**Gallus gallus RLBP1 (Retinaldehyde-binding protein 1) [R4GHV4]**

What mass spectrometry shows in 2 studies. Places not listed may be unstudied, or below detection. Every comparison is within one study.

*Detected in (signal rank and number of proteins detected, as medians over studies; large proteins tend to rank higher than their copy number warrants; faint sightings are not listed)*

• brain; #1900 of 6300 (1 study)

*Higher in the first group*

• chondrogenic micromass cultures from chicken embryonic limb bud chondroprogenitor cells | day 15 vs day 1 of chondrogenic culture | 2.6-fold (n=3)
• chondrogenic micromass cultures from chicken embryonic limb bud chondroprogenitor cells | day 6 vs day 1 of chondrogenic culture | 2.2-fold (n=3)